## wdr5 (Wdr5-prov protein), Xenopus laevis [Q6DCY8]

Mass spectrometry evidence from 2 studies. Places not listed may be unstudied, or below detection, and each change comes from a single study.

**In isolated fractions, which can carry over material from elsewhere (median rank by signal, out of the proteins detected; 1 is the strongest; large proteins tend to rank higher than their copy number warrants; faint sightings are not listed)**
egg extract, chromatin | #300 of 1200 (1 study)

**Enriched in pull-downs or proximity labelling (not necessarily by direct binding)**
SCAI-N antibody pull-down vs control IgG [antibody pull-downs from Xenopus laevis egg extract]: 8.6x (n=4)
SCAI-C antibody pull-down vs control IgG [antibody pull-downs from Xenopus laevis egg extract]: 4.4x (n=4)